Thoc5, THO complex subunit 5 homolog in Rattus norvegicus

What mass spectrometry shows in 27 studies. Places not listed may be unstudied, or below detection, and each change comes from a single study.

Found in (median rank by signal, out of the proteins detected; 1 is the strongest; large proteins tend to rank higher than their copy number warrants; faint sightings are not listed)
* thymus	#1200 of 3800 (1 study)
* ovary	#990 of 2400 (1 study)
* heart primordium	#1700 of 7200 (1 study)
* primitive heart tube	#1900 of 7100 (1 study)
* INS-1 832/13 cells	#1300 of 3200 (1 study)
* INS-1E cells	#2500 of 10000 (1 study)
* kidney	#2200 of 7600 (2 studies, 590 to 3900)
* R28 cells	#1800 of 4200 (1 study)
* oligodendrocyte precursor cells	#1800 of 3400 (1 study)
* astrocytes	#2000 of 3700 (1 study)
* cardiomyocytes	#2400 of 5500 (1 study)
* RCS cells	#2200 of 3400 (1 study)
* neurointermediate lobe of pituitary	#3200 of 7400 (2 studies, 2100 to 4300)
* spermatocytes	#2500 of 4300 (1 study)
* INS-1 cells	#2800 of 5000 (1 study)
* liver	#2600 of 3900 (4 studies, 1900 to 3600)
* glomerulus	#3200 of 6200 (1 study)
* Sertoli cells	#2700 of 4400 (1 study)
* spermatids	#2800 of 4200 (1 study)
* cortical neurons	#2900 of 4700 (1 study)
* bone marrow mesenchymal stromal cells	#3900 of 7300 (1 study)
* NR8383 cells	#3700 of 6000 (1 study)
* heart	#4000 of 6700 (1 study)
* kidney tubules	#3900 of 5900 (1 study)
* spinal cord	#4000 of 6000 (2 studies, 3400 to 4600)
* testis	#3900 of 5600 (1 study)

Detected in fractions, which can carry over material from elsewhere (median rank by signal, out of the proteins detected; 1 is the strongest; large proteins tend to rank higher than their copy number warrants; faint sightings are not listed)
* INS-1E cells, membranes	#980 of 9300 (1 study)
* INS-1E cells, nucleus	#2200 of 9300 (1 study)

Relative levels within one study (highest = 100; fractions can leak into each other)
* fractions of INS-1E cells: membranes 100, nucleus 38, whole 29, cytoplasm 5

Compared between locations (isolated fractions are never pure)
* cytoplasm vs total lysate — Rattus norvegicus INS-1E cells — 7.9× lower (n=3)
* membrane fraction vs total lysate — Rattus norvegicus INS-1E cells — 2.7× higher (n=3)